**Drosophila melanogaster CG5822 LP22840p**

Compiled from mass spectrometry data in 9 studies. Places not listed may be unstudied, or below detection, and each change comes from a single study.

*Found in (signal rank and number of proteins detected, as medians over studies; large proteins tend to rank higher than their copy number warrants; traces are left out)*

  testis  no. 2100 of 5700 (1 study)
  S2R+ cells  no. 1900 of 4200 (1 study)
  head  no. 2200 of 5300 (3 studies, 1500 to 3400)
  prepupa  no. 2600 of 6900 (1 study)

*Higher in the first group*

  fat body of third instar Drosophila melanogaster larvae | POLγ exonuclease-deficient mtDNA mutator vs tamas wild-type control | 2.1-fold (n=4)
  indirect flight muscles of adult Drosophila melanogaster | salm knockdown vs wild type | 2-fold (n=2)
  whole third instar Drosophila melanogaster larvae | POLγ exonuclease-deficient mtDNA mutator vs tamas wild-type control | 2.3-fold (n=4)

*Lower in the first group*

  dissected guts of adult male Drosophila melanogaster | P. entomophila infection (6 h) vs uninfected | 1.8-fold (n=5)
  dissected guts of adult female Drosophila melanogaster | P. entomophila infection (16 h) vs uninfected | 1.9-fold (n=5)

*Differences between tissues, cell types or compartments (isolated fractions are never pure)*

  Drosophila melanogaster | jump muscle vs flight muscle | 3.1-fold higher (n=2)